== Protein MSS51, mitochondrial (MSS51), Saccharomyces cerevisiae ==

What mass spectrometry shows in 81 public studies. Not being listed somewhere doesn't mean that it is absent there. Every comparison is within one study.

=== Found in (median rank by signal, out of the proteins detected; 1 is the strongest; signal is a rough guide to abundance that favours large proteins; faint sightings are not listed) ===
- cultured cells  rank 1200 of 3300 (65 studies, middle half 990 to 1400)
- colonies  rank 1200 of 2500 (1 study)
- meiotic cells  rank 1400 of 2600 (1 study)

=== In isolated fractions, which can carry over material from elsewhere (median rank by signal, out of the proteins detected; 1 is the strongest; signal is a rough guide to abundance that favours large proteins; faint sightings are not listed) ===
- cultured cells, mitochondria  rank 230 of 2600 (7 studies, 110 to 490)
- cultured cells, ribosomes  rank 360 of 1900 (1 study)
- cultured cells, 3,000 g pellet  rank 600 of 3900 (1 study)
- cultured cells, 1,000 g pellet  rank 690 of 3900 (1 study)
- cultured cells, nucleus  rank 700 of 3400 (1 study)

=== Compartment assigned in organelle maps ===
- mitochondrion  yeast cells

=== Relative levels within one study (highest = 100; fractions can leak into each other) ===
- fractions of cultured cells: 3,000 g pellet 100, 1,000 g pellet 80, 6,000 g pellet 25, 24,000 g pellet 1, down to 78,000 g pellet 1

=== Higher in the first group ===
- chromatin fraction of alpha-factor G1-arrested Saccharomyces cerevisiae cells | Zeocin vs untreated, in wild-type cells | 1.3× (n=3)
- Saccharomyces cerevisiae BY4741 rrp6 deletion cells vs Saccharomyces cerevisiae BY4741 wild-type cells | rrp6 deletion vs wild type, both naive | 1.6× (n=4)
- Saccharomyces cerevisiae cells | ethanol vs glucose as carbon source, wild type | 2.6× (n=4)

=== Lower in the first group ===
- Saccharomyces cerevisiae cells grown in synthetic complete glucose medium | ups1Δ vs wild type | 4.8× (n=4)
- diploid SK1 budding yeast cells | 10 h vs 0 h in sporulation medium | 1.6× (n=3)

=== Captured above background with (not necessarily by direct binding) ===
- anti-HA pull-downs from Saccharomyces cerevisiae cell lysates | HA-PUB1 WT pull-down vs background control pull-down | 3.4× (n=5)
- Protein A affinity purifications from Saccharomyces cerevisiae mitochondria | Mic60-PA pull-down vs untagged wild-type control | 4.4× (n=4)
- Psd1-His containing complexes from mitochondria of Saccharomyces cerevisiae | Psd1-His vs untagged wild type | 4.1× (n=4)
- streptavidin pull-downs of biotinylated proteins from isolated mitochondria of Saccharomyces cerevisiae | intermembrane space APEX vs no APEX, wild type | quantified only in WT IMS-APEX (n=4)

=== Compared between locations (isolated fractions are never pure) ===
- Saccharomyces cerevisiae cells expressing Rtn1 bait grown in SCD complete medium | Rtn1-isolated ER membranes vs whole cell lysate | 1.4× higher (n=3)

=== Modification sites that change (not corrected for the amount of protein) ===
- S51 phosphorylation (P32335): Saccharomyces cerevisiae cells grown in synthetic dextrose complete medium | rapamycin for 1 h vs untreated, in npr1 deletion cells | 1.6× higher (n=3)